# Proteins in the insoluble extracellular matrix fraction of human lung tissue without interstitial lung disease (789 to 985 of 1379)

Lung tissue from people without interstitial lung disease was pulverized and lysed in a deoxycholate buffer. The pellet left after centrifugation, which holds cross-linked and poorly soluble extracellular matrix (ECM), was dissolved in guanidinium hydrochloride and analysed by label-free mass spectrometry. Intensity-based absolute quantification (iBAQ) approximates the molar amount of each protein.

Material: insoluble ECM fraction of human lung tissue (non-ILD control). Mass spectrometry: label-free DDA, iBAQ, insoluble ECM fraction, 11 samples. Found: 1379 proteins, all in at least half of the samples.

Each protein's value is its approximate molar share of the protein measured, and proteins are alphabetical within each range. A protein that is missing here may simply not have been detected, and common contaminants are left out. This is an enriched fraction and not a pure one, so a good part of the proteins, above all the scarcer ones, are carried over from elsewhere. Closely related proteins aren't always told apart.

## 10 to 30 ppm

| gene name | protein name |
| --- | --- |
| A1BG | Alpha-1B-glycoprotein |
| ACAA2 | 3-ketoacyl-CoA thiolase, mitochondrial |
| ACAT1 | Acetyl-CoA acetyltransferase, mitochondrial |
| ACO2 | Aconitate hydratase, mitochondrial |
| ACP1 | Low molecular weight phosphotyrosine protein phosphatase |
| ACTG2 | Actin, gamma-enteric smooth muscle |
| AGK | Acylglycerol kinase, mitochondrial |
| AGO2 | Protein argonaute-2 |
| AGR2 | Anterior gradient protein 2 homolog |
| AIFM1 | Apoptosis-inducing factor 1, mitochondrial |
| AKR1A1 | Aldo-keto reductase family 1 member A1 |
| ALDH9A1 | 4-trimethylaminobutyraldehyde dehydrogenase |
| ANGPTL2 | Angiopoietin-related protein 2 |
| ANGPTL4 | Angiopoietin-related protein 4 |
| ANK3 | Ankyrin-3 |
| ANXA4 | Annexin A4 |
| ANXA7 | Annexin A7 |
| APOA4 | Apolipoprotein A-IV |
| APOB | Apolipoprotein B-100 |
| APOOL | MICOS complex subunit MIC27 |
| ARF6 | ADP-ribosylation factor 6 |
| ARSI | Arylsulfatase I |
| ATL3 | Atlastin-3 |
| ATP1B3 | Sodium/potassium-transporting ATPase subunit beta-3 |
| ATP6V1A | V-type proton ATPase catalytic subunit A |
| ATP6V1B2 | V-type proton ATPase subunit B, brain isoform |
| BLVRA | Biliverdin reductase A |
| BMP2 | Bone morphogenetic protein 2 |
| BMP3 | Bone morphogenetic protein 3 |
| BMP5 | Bone morphogenetic protein 5 |
| BMPER | BMP-binding endothelial regulator protein |
| BPIFB1 | BPI fold-containing family B member 1 |
| C5 | Complement C5 |
| C6 | Complement component C6 |
| C7 | Complement component C7 |
| C8B | Complement component C8 beta chain |
| C8G | Complement component C8 gamma chain |
| CAPN1 | Calpain-1 catalytic subunit |
| CAPN2 | Calpain-2 catalytic subunit |
| CAVIN3 | Caveolae-associated protein 3 |
| CCT7 | T-complex protein 1 subunit eta |
| CD109 | CD109 antigen |
| CD14 | Monocyte differentiation antigen CD14 |
| CD5L | CD5 antigen-like |
| CD99 | CD99 antigen |
| CFB | Complement factor B |
| CFHR5 | Complement factor H-related protein 5 |
| CHRDL1 | Chordin-like protein 1 |
| CKB | Creatine kinase B-type |
| CMPK1 | UMP-CMP kinase |
| CNDP2 | Cytosolic non-specific dipeptidase |
| CNN1 | Calponin-1 |
| CNN3 | Calponin-3 |
| COL8A2 | Collagen alpha-2(VIII) chain |
| COPA | Coatomer subunit alpha |
| COX17 | Cytochrome c oxidase copper chaperone |
| COX7A2L | Cytochrome c oxidase subunit 7A2-like, mitochondrial |
| CRKL | Crk-like protein |
| CSNK1A1 | Casein kinase I isoform alpha |
| CSRP2 | Cysteine and glycine-rich protein 2 |
| CTNNA1 | Catenin alpha-1 |
| CTSC | Dipeptidyl peptidase 1 |
| CXCL13 | C-X-C motif chemokine 13 |
| CYBB | NADPH oxidase 2 |
| DDT | D-dopachrome decarboxylase |
| DDX39B | Spliceosome RNA helicase DDX39B |
| DDX3X | ATP-dependent RNA helicase DDX3X |
| DHRS7 | Dehydrogenase/reductase SDR family member 7 |
| DLD | Dihydrolipoyl dehydrogenase, mitochondrial |
| DLST | Dihydrolipoyllysine-residue succinyltransferase component of 2-oxoglutarate dehydrogenase complex, mitochondrial |
| DNAJB11 | DnaJ homolog subfamily B member 11 |
| DNM2 | Dynamin-2 |
| DNPEP | Aspartyl aminopeptidase |
| EEF1B2 | Elongation factor 1-beta |
| EEF1G | Elongation factor 1-gamma |
| EFEMP2 | EGF-containing fibulin-like extracellular matrix protein 2 |
| EIF1AX | Eukaryotic translation initiation factor 1A, X-chromosomal |
| EIF4H | Eukaryotic translation initiation factor 4H |
| EMID1 | EMI domain-containing protein 1 |
| EPDR1 | Mammalian ependymin-related protein 1 |
| ERGIC1 | Endoplasmic reticulum-Golgi intermediate compartment protein 1 |
| ERLIN1 | Erlin-1 |
| ETFA | Electron transfer flavoprotein subunit alpha, mitochondrial |
| F2 | Prothrombin |
| FERMT3 | Fermitin family homolog 3 |
| FLOT1 | Flotillin-1 |
| FUBP1 | Far upstream element-binding protein 1 |
| G6PD | Glucose-6-phosphate 1-dehydrogenase |
| GAL3ST4 | Galactose-3-O-sulfotransferase 4 |
| GLO1 | Lactoylglutathione lyase |
| GM2A | Ganglioside GM2 activator |
| GOT2 | Aspartate aminotransferase, mitochondrial |
| GPI | Glucose-6-phosphate isomerase |
| HAPLN1 | Hyaluronan and proteoglycan link protein 1 |
| HBG2 | Hemoglobin subunit gamma-2 |
| HLA-DQB1 | HLA class II histocompatibility antigen, DQ beta 1 chain |
| HMCN1 | Hemicentin-1 |
| HNRNPH2 | Heterogeneous nuclear ribonucleoprotein H2 |
| HNRNPL | Heterogeneous nuclear ribonucleoprotein L |
| HSPD1 | 60 kDa heat shock protein, mitochondrial |
| IDH1 | Isocitrate dehydrogenase [NADP] cytoplasmic |
| IFI16 | Gamma-interferon-inducible protein 16 |
| ITGA2 | Integrin alpha-2 |
| ITGA8 | Integrin alpha-8 |
| ITLN1 | Intelectin-1 |
| ITM2B | Integral membrane protein 2B |
| LAMA2 | Laminin subunit alpha-2 |
| LIPA | Lysosomal acid lipase/cholesteryl ester hydrolase |
| LMAN2 | Vesicular integral-membrane protein VIP36 |
| LMCD1 | LIM and cysteine-rich domains protein 1 |
| LRRC59 | Leucine-rich repeat-containing protein 59 |
| LSP1 | Lymphocyte-specific protein 1 |
| LUC7L2 | Putative RNA-binding protein Luc7-like 2 |
| MARCO | Macrophage receptor MARCO |
| MECP2 | Methyl-CpG-binding protein 2 |
| MEGF6 | Multiple epidermal growth factor-like domains protein 6 |
| METRNL | Meteorin-like protein |
| MFNG | Beta-1,3-N-acetylglucosaminyltransferase manic fringe |
| MMP19 | Matrix metalloproteinase-19 |
| MSR1 | Macrophage scavenger receptor types I and II |
| MTARC2 | Mitochondrial amidoxime reducing component 2 |
| MYLK | Myosin light chain kinase, smooth muscle |
| MYO1D | Unconventional myosin-Id |
| NAGK | N-acetyl-D-glucosamine kinase |
| NAP1L1 | Nucleosome assembly protein 1-like 1 |
| NDUFB6 | NADH dehydrogenase [ubiquinone] 1 beta subcomplex subunit 6 |
| NDUFB7 | NADH dehydrogenase [ubiquinone] 1 beta subcomplex subunit 7 |
| NIPSNAP1 | Protein NipSnap homolog 1 |
| OCIAD2 | OCIA domain-containing protein 2 |
| OSTF1 | Osteoclast-stimulating factor 1 |
| PACSIN2 | Protein kinase C and casein kinase substrate in neurons protein 2 |
| PAFAH1B1 | Platelet-activating factor acetylhydrolase IB subunit beta |
| PALLD | Palladin |
| PCOLCE | Procollagen C-endopeptidase enhancer 1 |
| PCYOX1 | Prenylcysteine oxidase 1 |
| PDCD6IP | Programmed cell death 6-interacting protein |
| PDIA4 | Protein disulfide-isomerase A4 |
| PDLIM2 | PDZ and LIM domain protein 2 |
| PFKL | ATP-dependent 6-phosphofructokinase, liver type |
| PGM5 | Phosphoglucomutase-like protein 5 |
| PLEK | Pleckstrin |
| PPA1 | Inorganic pyrophosphatase |
| PPP1CA | Serine/threonine-protein phosphatase PP1-alpha catalytic subunit |
| PPP1CB | Serine/threonine-protein phosphatase PP1-beta catalytic subunit |
| PPP2CA | Serine/threonine-protein phosphatase 2A catalytic subunit alpha isoform |
| PRDX5 | Peroxiredoxin-5, mitochondrial |
| PRF1 | Perforin-1 |
| PRG4 | Proteoglycan 4 |
| PSMA1 | Proteasome subunit alpha type-1 |
| PSMA3 | Proteasome subunit alpha type-3 |
| PSMB1 | Proteasome subunit beta type-1 |
| PTBP1 | Polypyrimidine tract-binding protein 1 |
| QPCT | Glutaminyl-peptide cyclotransferase |
| RAB11A | Ras-related protein Rab-11A |
| RAB1A | Ras-related protein Rab-1A |
| RAB27A | Ras-related protein Rab-27A |
| RAE1 | mRNA export factor RAE1 |
| RALY | RNA-binding protein Raly |
| RAP2B | Ras-related protein Rap-2b |
| RDX | Radixin |
| RHOA | Transforming protein RhoA |
| RPL10A | Large ribosomal subunit protein uL1 |
| RSU1 | Ras suppressor protein 1 |
| RTCB | RNA-splicing ligase RtcB homolog |
| RTN4 | Reticulon-4 |
| SCARB2 | Lysosome membrane protein 2 |
| SCCPDH | Saccharopine dehydrogenase-like oxidoreductase |
| SEC11C | Signal peptidase complex catalytic subunit SEC11C |
| SEC13 | Protein SEC13 homolog |
| SEC22B | Vesicle-trafficking protein SEC22b |
| SEC61A1 | Protein transport protein Sec61 subunit alpha isoform 1 |
| SELENOP | Selenoprotein P |
| SEPTIN9 | Septin-9 |
| SERPINB6 | Serpin B6 |
| SERPIND1 | Heparin cofactor 2 |
| SERPINH1 | Serpin H1 |
| SHROOM3 | Protein Shroom3 |
| SLC44A2 | Choline transporter-like protein 2 |
| SNRPN | Small nuclear ribonucleoprotein-associated protein N |
| SPTA1 | Spectrin alpha chain, erythrocytic 1 |
| SPTB | Spectrin beta chain, erythrocytic |
| SRPX2 | Sushi repeat-containing protein SRPX2 |
| SRSF7 | Serine/arginine-rich splicing factor 7 |
| STING1 | Stimulator of interferon genes protein |
| STT3B | Dolichyl-diphosphooligosaccharide--protein glycosyltransferase subunit STT3B |
| SUN2 | SUN domain-containing protein 2 |
| SYNCRIP | Heterogeneous nuclear ribonucleoprotein Q |
| TMED4 | Transmembrane emp24 domain-containing protein 4 |
| TMOD3 | Tropomodulin-3 |
| TNS1 | Tensin-1 |
| TPPP3 | Tubulin polymerization-promoting protein family member 3 |
| TUBB6 | Tubulin beta-6 chain |
| TXNDC17 | Thioredoxin domain-containing protein 17 |
| UBA1 | Ubiquitin-like modifier-activating enzyme 1 |
| UGP2 | UTP--glucose-1-phosphate uridylyltransferase |
| XRCC6 | X-ray repair cross-complementing protein 6 |
| YBX3 | Y-box-binding protein 3 |